## rpsN – Small ribosomal subunit protein uS14A, Staphylococcus aureus

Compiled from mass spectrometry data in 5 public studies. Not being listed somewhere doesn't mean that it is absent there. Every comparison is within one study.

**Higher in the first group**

- Staphylococcus aureus NCTC8325 cultures in Mueller-Hinton broth | stationary phase vs exponential phase | 2.3x (n=4)
- Staphylococcus aureus USA300 JE2 strains grown in Mueller-Hinton broth | monensin-resistant mutant 2 vs susceptible parent strain | 1.7x (n=2)
- Staphylococcus aureus USA300 JE2 strains grown in Mueller-Hinton broth | monensin-resistant mutant 4 vs susceptible parent strain | 1.6x (n=2)
- Staphylococcus aureus NCTC 8325 cultures in exponential growth phase | 0.39 µM I16 vs DMSO, exponential phase | 1.6x (n=3)

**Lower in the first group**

- S. aureus Newman cultured in TSB | crizotinib (0.5x MIC, 1 h) vs untreated | 1.8x (n=3)
- Staphylococcus aureus USA300 JE2 cultures in BHI broth | cefazolin (16 µg/mL) vs untreated | 2.7x (n=3)